# Homo sapiens Zinc finger and BTB domain-containing protein 7A (ZBTB7A)

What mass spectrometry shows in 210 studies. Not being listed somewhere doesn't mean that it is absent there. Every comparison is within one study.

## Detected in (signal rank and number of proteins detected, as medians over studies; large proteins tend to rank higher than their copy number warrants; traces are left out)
  OV231 cells: rank 1100 of 7200 (1 study)
  OV81.2 cells: rank 1500 of 7200 (1 study)
  OVCAR-3 cells: rank 1700 of 7300 (1 study)
  KM12 cells: rank 2000 of 6700 (1 study)
  PEO1 cells: rank 2100 of 6300 (1 study)
  colon cancer cells: rank 2300 of 6100 (1 study)
  articular chondrocytes: rank 2500 of 7200 (1 study)
  SKOV3-IP1 cells: rank 2400 of 6300 (1 study)
  foreskin fibroblasts: rank 3000 of 9000 (1 study)
  SNU-C5 cells (Homo sapiens with Escherichia coli): rank 3000 of 9100 (1 study)
  MV4-11 cells: rank 2500 of 6000 (3 studies, 2100 to 5700)
  SNU-C5 cells: rank 2900 of 8000 (1 study)
  colon organoids: rank 2800 of 6800 (1 study)
  MOLM-13 cells: rank 2700 of 5800 (3 studies, 800 to 5600)
  LS180 cells: rank 3700 of 11000 (1 study)
  HSC-6 cells: rank 2100 of 3200 (1 study)
  A375 cells: rank 3300 of 8000 (3 studies, 2300 to 4900)
  EOL-1 cells: rank 2900 of 5900 (1 study)
  peripheral blood mononuclear cells: rank 2900 of 5900 (1 study)
  MM6 cells: rank 2900 of 5900 (1 study)
  KYSE-270 cells: rank 3500 of 8300 (1 study)
  SU.86.86 cells: rank 3400 of 7900 (1 study)
  1321N1 cells: rank 4000 of 11000 (1 study)
  OCI-AML2 cells: rank 3000 of 6100 (1 study)
  U-937 cells: rank 3000 of 5800 (1 study)
  colorectal cancer organoids: rank 3200 of 6400 (1 study)
  Mono-Mac-6 cells: rank 3100 of 6000 (1 study)
  MCF7 cells: rank 3200 of 6600 (13 studies, middle half 2400 to 3600)
  mesenchymal stem cells: rank 3500 of 7500 (1 study)
  PL-21 cells: rank 3000 of 5700 (1 study)
  HEK293T cells: rank 3400 of 7200 (4 studies, 2900 to 6300)
  ML-2 cells: rank 3100 of 5800 (1 study)
  OCI-AML5 cells: rank 3100 of 5900 (1 study)
  SIG-M5 cells: rank 3100 of 5800 (1 study)
  HL-60 cells: rank 2800 of 4800 (2 studies, 2100 to 3500)
  Huh7 cells: rank 3500 of 7400 (3 studies, 3500 to 7400)
  bone marrow plasma cells: rank 2600 of 3900 (1 study)
  iPSC-derived macrophages: rank 4000 of 9100 (1 study)
  NCI-H929 cells: rank 3900 of 8500 (1 study)
  NCI-H660 cells: rank 4100 of 9500 (1 study)
  HCCLM3 cells: rank 3200 of 5800 (1 study)
  CD4+ T cells: rank 3800 of 7700 (1 study)
  THP-1 cells: rank 3200 of 5500 (4 studies, 2700 to 4500)
  MD55A3 cells: rank 3800 of 7700 (1 study)
  1BR3-hTERT cells: rank 3700 of 7400 (1 study)
  MCF7 and T47D cells: rank 3700 of 7400 (1 study)
  skin organoid epidermis: rank 3700 of 7100 (1 study)
  JJN-3 cells: rank 4000 of 8400 (1 study)
  HT-29 cells: rank 4300 of 9100 (3 studies, 3600 to 6100)
  LP-1 cells: rank 4000 of 8100 (1 study)
  Kasumi-1 cells: rank 3300 of 5200 (2 studies, 2800 to 3700)
  peripheral blood leukemia cells: rank 3400 of 5700 (2 studies, 3300 to 3500)
  PLB-985 cells: rank 3500 of 5900 (1 study)
  HT-1080 cells: rank 4200 of 8500 (2 studies, 3900 to 4600)
  PANC-1 cells: rank 4200 of 8200 (2 studies, 4000 to 4400)
  DLD-1 cells: rank 4100 of 7800 (2 studies, 3900 to 4300)
  HCT116 cells: rank 3800 of 6700 (14 studies, middle half 2800 to 3900)
  143B cells: rank 3100 of 4500 (1 study)
  RKO cells: rank 3700 of 6500 (2 studies, 2900 to 4600)
  T2 cells: rank 3200 of 4700 (1 study)
  intestinal organoid monolayers (Homo sapiens with microbial community): rank 3700 of 6300 (1 study)
  UT-7 cells: rank 3600 of 5900 (1 study)
  KM12SM cells: rank 3800 of 6700 (1 study)
  RS4;11 cells: rank 3600 of 5800 (1 study)
  OCI-AML3 cells: rank 3700 of 6000 (1 study)
  intestinal epithelial cell monolayers: rank 3500 of 5500 (1 study)
  K562 cells: rank 3800 of 6400 (4 studies, 2000 to 4800)
  Jurkat cells: rank 4000 of 7100 (4 studies, 2700 to 5400)
  Flp-In 293 cells: rank 4200 of 7700 (1 study)
  naive T cells: rank 3600 of 5400 (1 study)
  A549 cells (Homo sapiens with Human adenovirus C serotype 5): rank 3600 of 5600 (1 study)
  Merkel cell carcinoma xenograft tumor (Homo sapiens with Mus musculus): rank 5000 of 11000 (1 study)
  SKM-1 cells: rank 3800 of 6000 (1 study)
  gastric cancer cell lines: rank 4200 of 7500 (1 study)
  OVCAR-8 cells: rank 4000 of 6600 (1 study)
  iPSC-derived retinal pigment epithelium: rank 4300 of 7600 (1 study)
  RPE1 cells: rank 3500 of 5100 (2 studies, 3100 to 3900)
  HFFF2 cells (Homo sapiens with Human betaherpesvirus 5): rank 4100 of 6800 (1 study)
  low-grade serous ovarian carcinoma cell lines: rank 3600 of 5500 (1 study)
  AML cells: rank 3800 of 5800 (2 studies, 3600 to 3900)
  HEL92.1.7 cells: rank 3800 of 5800 (1 study)
  OECM-1 cells: rank 4000 of 6700 (1 study)
  LS174T cells: rank 3800 of 6000 (1 study)
  CD8+ CAR-T cells: rank 4000 of 6400 (1 study)
  KG-1a cells: rank 3900 of 6000 (1 study)
  DKFZ-BT66 cells: rank 3800 of 5700 (1 study)
  MDA-MB-231 cells: rank 4600 of 8500 (6 studies, 2700 to 6400)
  BT-20 cells: rank 4500 of 8100 (1 study)
  GP2d cells: rank 4000 of 6200 (1 study)
  MIA PaCa-2 cells: rank 4000 of 6100 (6 studies, 3200 to 4700)
  LNCaP cells: rank 4800 of 8800 (1 study)
  MDA-MB-468 cells: rank 5300 of 11000 (1 study)
  cancer cell lines: rank 4300 of 6900 (2 studies, 4200 to 4400)
  memory T cells: rank 3800 of 5500 (1 study)
  QBI-293 cells: rank 4300 of 7000 (1 study)
  GAMG cells: rank 4200 of 6600 (1 study)
  enteroids: rank 4100 of 6300 (1 study)
  SW480 cells: rank 4800 of 8500 (3 studies, 4700 to 5700)
  SD-1 cells: rank 3900 of 5700 (1 study)
  ME-1 cells: rank 4000 of 5800 (1 study)
  colorectal tumor: rank 5200 of 10000 (1 study)
  DKFZ-BT40 cells: rank 3900 of 5600 (1 study)
  embryonic stem cells: rank 5000 of 9000 (1 study)
  fibroblasts: rank 4500 of 7500 (2 studies, 4100 to 4900)
  fibroblasts (Homo sapiens with human cytomegalovirus): rank 4300 of 6600 (1 study)
  HEK293 cells: rank 5000 of 9000 (5 studies, 3900 to 5600)
  cultured breast cell line: rank 4400 of 6900 (1 study)
  CD34+ hematopoietic stem/progenitor cells: rank 4400 of 7000 (1 study)
  LM2 cells: rank 4600 of 7400 (1 study)
  BJ-5ta cells: rank 4300 of 6400 (1 study)
  jejunal enteroids: rank 4400 of 6700 (1 study)
  U2OS cells: rank 4500 of 7000 (4 studies, 4300 to 5100)
  HFFF-TERT fibroblasts (Homo sapiens with Human betaherpesvirus 5): rank 4500 of 7000 (2 studies, 4000 to 5000)
  endothelial colony forming cells: rank 4900 of 8300 (1 study)
  LS1034 cells: rank 4800 of 7900 (1 study)
  iPSC-derived microglia: rank 4300 of 6500 (1 study)
  embryoid bodies: rank 5200 of 9000 (1 study)
  HMy2.C1R cells: rank 4800 of 7700 (1 study)
  SH-SY5Y cells: rank 5000 of 8400 (1 study)
  N/TERT-1 keratinocytes: rank 4500 of 6900 (1 study)
  MM.1S cells: rank 4500 of 6800 (3 studies, 3400 to 5400)
  MCF10A cells: rank 4500 of 6900 (2 studies, 4400 to 4600)
  OPM-2 cells: rank 4900 of 8100 (1 study)
  AsPC-1 cells: rank 4500 of 6700 (1 study)
  BT-474 cells: rank 4700 of 7300 (2 studies, 3100 to 6300)
  EBC-1 cells: rank 4600 of 7100 (1 study)
  prostate cancer organoids: rank 4600 of 7100 (1 study)
  A549 cells: rank 4900 of 8000 (3 studies, 4200 to 5600)
  T-ALL cells: rank 4800 of 7500 (1 study)
  KM12C cells: rank 4600 of 6800 (1 study)
  organotypic epidermis: rank 4600 of 6700 (1 study)
  EA.hy926 cells: rank 5000 of 7900 (2 studies, 4500 to 5400)
  ovarian tumor: rank 5300 of 8900 (1 study)
  MEL202 R625G-DEG cells: rank 5000 of 7900 (1 study)
  SK-MEL-28 cells: rank 5900 of 11000 (1 study)
  Caco-2 cells (Homo sapiens with Severe acute respiratory syndrome coronavirus 2): rank 4900 of 7400 (1 study)
  TIG-3 cells: rank 4600 of 6700 (1 study)
  WM239A cells: rank 4900 of 7100 (1 study)
  fibroblasts (Homo sapiens with Murine respirovirus): rank 4900 of 7300 (1 study)
  giant cell tumor of bone cells: rank 4900 of 7000 (1 study)
  mammary xenograft tumor (Homo sapiens with Mus musculus): rank 5200 of 8100 (1 study)
  HepG2 cells: rank 5300 of 8200 (1 study)
  PC-3 cells: rank 5500 of 9000 (1 study)
  SW620 cells: rank 4900 of 7200 (1 study)
  Caco-2 cells: rank 5000 of 7400 (1 study)
  head and neck squamous cell carcinoma tumor: rank 5600 of 9200 (1 study)
  22Rv1 cells: rank 5000 of 7300 (1 study)
  leukemic stem/progenitor cells: rank 5300 of 7800 (1 study)
  HFFF-TERT fibroblasts (Homo sapiens with human cytomegalovirus): rank 5100 of 7300 (1 study)
  lymphoma cell lines: rank 5700 of 9100 (1 study)
  TT cells: rank 5500 of 8100 (1 study)
  D283 Med cells: rank 6000 of 9600 (1 study)
  HAP1 cells: rank 5500 of 8000 (2 studies, 5300 to 5800)
  SW1463 cells: rank 5800 of 8600 (1 study)
  HaCaT cells: rank 5900 of 9000 (2 studies, 5100 to 6600)
  aortic endothelial cells: rank 6000 of 8600 (1 study)
  PSN1 cells: rank 6100 of 8900 (1 study)
  prostate cancer cells: rank 6700 of 9600 (1 study)

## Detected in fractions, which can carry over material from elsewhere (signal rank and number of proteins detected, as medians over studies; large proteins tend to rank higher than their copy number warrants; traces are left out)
  HCT116 cells, nucleus: rank 1100 of 4700 (1 study)
  MDA-MB-231 cells, nucleus: rank 1200 of 4600 (1 study)

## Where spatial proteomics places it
  nucleus: NCI-H1975 cells, NCI-H2009 cells, HEK293 cells, SGBS preadipocytes
  high-density nucleosol, including ribosome: HCC827 cells, NCI-H322 cells, U251 cells

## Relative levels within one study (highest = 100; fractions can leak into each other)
  MCF7 cells 100, SK-BR-3 cells 89, LCC2 cells 78, HCC1569 cells 65, down to HCC1187 cells 47
  MCF7 cells 100, HCC1419 cells 98, BT-20 cells 74, SUM149PT cells 63, down to MDA-MB-157 cells 50
  foreskin fibroblasts 100, embryonic stem cells 39, embryoid bodies 36
  MV4-11 cells 100, MOLM-13 cells 89, EOL-1 cells 75, MM6 cells 74, down to KG-1 cells 22
  KYSE-270 cells 100, SU.86.86 cells 90, TT cells 21, COR-L24 cells 18
  CAL-33 cells 100, Jurkat cells 47, SK-N-AS cells 34, HEK293T cells 28
  HCT116 cells 100, RPE1 cells 53, U2OS cells 41, HEK293T cells 26
  MCF7 cells 100, K562 cells 60, Jurkat cells 50, HEK293 cells 36, down to HepG2 cells 6

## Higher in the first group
  miR-34a vs negative control siRNA, in human HEK293T cells: 1.5-fold (n=5)
  abasic-modified miR-34a vs negative control siRNA, in human HEK293T cells: 1.3-fold (n=5)
  14 days on 2D polystyrene vs day 0, in CD34-positive hematopoietic stem cells from mobilized peripheral blood of healthy donors, expanded in vitro: 1.5-fold (n=4)
  MG132 (from 2 h after infection) vs no MG132, in vaccinia virus infection at 12 h, in human HFFF-TERT fibroblasts: 1.3-fold (n=3)
  day 7 of differentiation vs day 0 iPSCs, in human Ff-I01 iPSCs differentiated into hepatocyte-like cells in 2D culture: 2.2-fold (n=3)
  day 9 of differentiation vs day 0 iPSCs, in human Ff-I01 iPSCs differentiated into hepatocyte-like cells in 2D culture: 1.9-fold (n=3)
  day 17 of differentiation vs day 0 iPSCs, in human Ff-I01 iPSCs differentiated into hepatocyte-like cells in 2D culture: 3-fold (n=2)
  day 21 of differentiation vs day 0 iPSCs, in human Ff-I01 iPSCs differentiated into hepatocyte-like cells in 2D culture: 2.8-fold (n=3)
  wild-type FLI1 overexpression vs empty vector, in human MEG-01 megakaryoblastic cells: 1.5-fold (n=4)
  M1 polarization (LPS + IFN-gamma) vs M2 polarization (IL-4 + IL-13), in in vitro polarized macrophages derived from blood monocytes of healthy donors: 2-fold (n=3)
  day 59 duct-like organoids vs day 13 pancreatic progenitors, in pancreatic cells differentiated in vitro from human embryonic stem cell line HUES8: 3.4-fold (n=3)
  5 uM brequinar (24 h) vs DMSO, in human PaTu-8988T pancreatic cancer cells: 1.3-fold (n=3)
  temozolomide for 6 days vs untreated, in human U251 glioblastoma cells under continuous temozolomide treatment: 1.6-fold (n=5)

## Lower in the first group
  EBV infection (4 days) vs uninfected, in primary B cells isolated from human peripheral blood and cultured: 1.5-fold (n=3)
  EBV infection (14 days) vs uninfected, in primary B cells isolated from human peripheral blood and cultured: 1.9-fold (n=3)
  EBV infection (28 days) vs uninfected, in primary B cells isolated from human peripheral blood and cultured: 2.3-fold (n=3)
  CD44 siRNA knockdown vs control, in human BT-20 breast cancer cells: 1.4-fold (n=3)
  RS-35d (20 µM, 24 h) vs DMSO vehicle, in human BxPC-3 pancreatic ductal adenocarcinoma cells: 2.7-fold (n=3)
  STBD1 siRNA knockdown vs control siRNA, in human clear cell renal cell carcinoma (ccRCC) cell line cells: 2.5-fold (n=3)
  HSV-1 infection 36 h vs 0 h, in human gingival fibroblasts cultured in vitro: 1.8-fold (n=3)
  HSV-1 infection 48 h vs 0 h, in human gingival fibroblasts cultured in vitro: 2.1-fold (n=3)
  HSV-1 infection 72 h vs 0 h, in human gingival fibroblasts cultured in vitro: 1.8-fold (n=3)
  5 µM FRB44 vs untreated, in patient-derived GNS166 glioma stem cells cultured as adherent neural stem cell cultures: 2.4-fold (n=4)
  5 µM FRB56 vs untreated, in patient-derived GNS166 glioma stem cells cultured as adherent neural stem cell cultures: 1.7-fold (n=4)
  Inflachromene (5 days) vs untreated, in proliferative early-passage human IMR90 lung fibroblasts: 2.6-fold (n=3)
  compound T (48 h) vs DMSO, in human LNCaP cells: 1.8-fold (n=3)
  FGF4 (24 h) vs control, in human MCF-7 breast cancer cells: 1.7-fold (n=3)
  CD44 siRNA knockdown vs control, in human MDA-MB-231 breast cancer cells: 1.9-fold (n=3)
  palbociclib (7 days) vs DMSO, in serum-containing medium, in human MDA-MB-231 breast cancer cells: 1.4-fold (n=2)
  palbociclib (7 days) vs DMSO, serum-free medium for the last 24 h, in human MDA-MB-231 breast cancer cells: 1.4-fold (n=3)
  CD44 siRNA knockdown vs control, in human MDA-MB-468 breast cancer cells: 1.4-fold (n=3)
  crenolanib plus HPI-1 combination vs DMSO control, in human MOLM-14 acute myeloid leukemia cells: 1.3-fold (n=3)
  JWJ-01-306 (5 days) vs DMSO, in human pancreatic ductal adenocarcinoma cells: 1.6-fold (n=3)
  sotorasib plus JWJ-01-306 vs sotorasib alone (5 days), in human pancreatic ductal adenocarcinoma cells: 1.5-fold (n=3)
  palbociclib 6 days vs 2 days, in human RPE1 cells arrested in G1 with palbociclib: 1.4-fold (n=3)
  KSFM vs MEM culture medium in RWPE-1 cells, in human RWPE-1 benign prostate epithelial cells: 1.6-fold (n=3)
  10 µM TBBPA vs DMSO (8 days), in in vitro differentiated human SGBS adipocytes: 1.8-fold (n=4)
  differentiation for 10 days vs undifferentiated, wild type, in human SH-SY5Y neuroblastoma cells: 1.6-fold (n=3)
  10-fold excess cysteine vs complete medium (24 h), in human SKBR3 cells: 1.7-fold (n=3)
  DOT1L inhibitor plus EZH2 inhibitor vs DMSO, in human SU-DHL-6 diffuse large B cell lymphoma cells: 1.6-fold (n=4)
  aging vs control, in human WI-38 fibroblast cells: 2.1-fold

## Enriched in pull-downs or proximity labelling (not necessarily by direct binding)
  anti-SND1 pull-down vs IgG, uninfected cells, in co-immunoprecipitations from human A549-ACE2 cells: 2.8-fold (n=2)
  anti-SND1 pull-down vs IgG, SARS-CoV-2 infected cells, in co-immunoprecipitations from human A549-ACE2 cells: 2.5-fold (n=2)
  ZBTB7A-GFP pull-down vs GFP alone, in anti-GFP chromatin pull-downs from human HEK293T cells with doxycycline-induced GFP-tagged protein: quantified only in ZBTB7A-GFP (n=2)
  MAFG miniTurbo pull-down (DMSO) vs NLS-miniTurbo control, in streptavidin pull-downs of biotinylated proteins from human HEK293T cells expressing miniTurbo fusions: quantified only in MAFG DMSO (n=2)
  TurboID-Δ133p53β pull-down vs TurboID alone, in streptavidin pull-downs from human U2OS Flp-In T-REx cells expressing TurboID fusions, induced with tetracycline for 24 h: quantified only in Δ133p53β (n=3)
  TurboID-Δ40p53α pull-down vs TurboID alone, in streptavidin pull-downs from human U2OS Flp-In T-REx cells expressing TurboID fusions, induced with tetracycline for 24 h: quantified only in Δ40p53α (n=3)

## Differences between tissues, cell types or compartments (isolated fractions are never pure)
  nucleus vs cytosol, resting cells, in Homo sapiens CD4+ T cells: 2.5-fold higher (n=3)
  foreskin fibroblasts vs H9 embryonic stem cells, in Homo sapiens: 2.5-fold higher (n=3)
  foreskin fibroblasts vs HS980 embryonic stem cells, in Homo sapiens: 1.5-fold higher (n=3)
  HT-29 cells vs iPSCs, in Homo sapiens: 3.6-fold higher (n=3)

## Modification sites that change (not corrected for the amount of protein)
  K536 acetylation (O95365): MS-275 (3 µM, 24 h) vs untreated, in human HAP1 cells: 1.8-fold lower (n=3)
  S337 phosphorylation (O95365): CT45 siRNA vs control siRNA, untreated, in human 59M ovarian cancer cells: 1.9-fold lower (n=4)
  S337 phosphorylation (O95365): 30 min anti-IgM stimulation vs unstimulated, both with DMSO solvent, in human BL-2 Burkitt lymphoma cells: 1.3-fold lower (n=2)
  S337 phosphorylation (O95365): monkeypox virus infection (24 h) vs mock, in human foreskin fibroblast HFF-1 cells: 1.9-fold lower (n=5)
  S337 phosphorylation (O95365): activation for 6 h vs unstimulated, in human Jurkat T cells: 2.2-fold lower (n=3)
  S337 phosphorylation (O95365): cisplatin for 24 h vs untreated, V5 control cells, in human OVCAR5 ovarian cancer cells: 1.7-fold higher (n=4)
  S337 phosphorylation (O95365): 2 µM rosiglitazone vs solvent control, in differentiated human SGBS adipocytes at day 12: 2.1-fold lower (n=4)
  S337 phosphorylation (O95365): 4 days vs 0 min of differentiation, in human pluripotent stem cells differentiating into cerebral organoids: 1.4-fold lower (n=4)
  S337 phosphorylation (O95365): 8 days vs 0 min of differentiation, in human pluripotent stem cells differentiating into cerebral organoids: 1.7-fold lower (n=4)
  S341 phosphorylation (O95365): Salmonella infection (30 min) vs uninfected, in human HCT116 cells: 1.7-fold lower (n=3)
  S341 phosphorylation (O95365): Salmonella infection for 2 h vs 30 min, in human HCT116 cells: 1.6-fold higher (n=3)
  S341 phosphorylation (O95365): okadaic acid vs untreated, in human retinal pigment epithelial cells: 1.4-fold lower (n=3)
  S341 phosphorylation (O95365): 2 µM rosiglitazone vs solvent control, in differentiated human SGBS adipocytes at day 12: 3.3-fold lower (n=4)
  S341 phosphorylation (O95365): differentiated adipocytes (solvent) vs preadipocytes, in differentiated human SGBS adipocytes at day 12 vs human SGBS preadipocytes: 2.5-fold higher (n=4)
  S511 phosphorylation (O95365): DYRK1A(WT)-SFB overexpression vs parental, in human RPE-1 retinal pigment epithelial cells: 1.6-fold lower (n=4)
  S511 phosphorylation (O95365): kinase-dead DYRK1A(K188R)-SFB vs wild-type DYRK1A-SFB overexpression, in human RPE-1 retinal pigment epithelial cells: 1.4-fold higher (n=4)
  S526 phosphorylation (O95365): monkeypox virus infection (24 h) vs mock, in human foreskin fibroblast HFF-1 cells: 2.2-fold lower (n=5)
  S526 phosphorylation (O95365): LB-100 (4 µM, 12 h) vs untreated, in human SW-480 colorectal adenocarcinoma cells: 1.6-fold lower (n=4)
  S549 phosphorylation (O95365): hypoxia and glucose deprivation vs normoxia and glucose-replete, in human 5637 bladder cancer cells: 1.9-fold lower (n=3)
  S549 phosphorylation (O95365): okadaic acid vs untreated, in human retinal pigment epithelial cells: 1.4-fold lower (n=3)
  S549 phosphorylation (O95365): DYRK1B-SFB overexpression (doxycycline, 36 h) vs DYRK1B control line, in human RPE1 epithelial cells: 1.4-fold lower (n=2)
  S549 phosphorylation (O95365): MRTX1257 (72 h) vs DMSO, in human SW837 colorectal cancer cells: 1.4-fold lower (n=4)
  S549 phosphorylation (O95365): 10 µM ALGERNON (72 h) vs untreated, in human U251 glioblastoma cells: 1.8-fold lower (n=4)
  T405 phosphorylation (O95365): LB-100 (4 µM, 12 h) vs untreated, in human SW-480 colorectal adenocarcinoma cells: 4.6-fold higher (n=4)